Trypanosoma cruzi Tc00.1047053507867.100 – Mid2 domain-containing protein

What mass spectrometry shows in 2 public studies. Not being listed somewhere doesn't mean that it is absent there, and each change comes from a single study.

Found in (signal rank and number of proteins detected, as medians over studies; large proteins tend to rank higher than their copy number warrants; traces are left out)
• amastigotes [#400 of 4700 (1 study)]
• epimastigotes [#880 of 7500 (1 study)]
• cultured cells [#1000 of 1900 (1 study)]
• trypomastigotes [#1900 of 3400 (1 study)]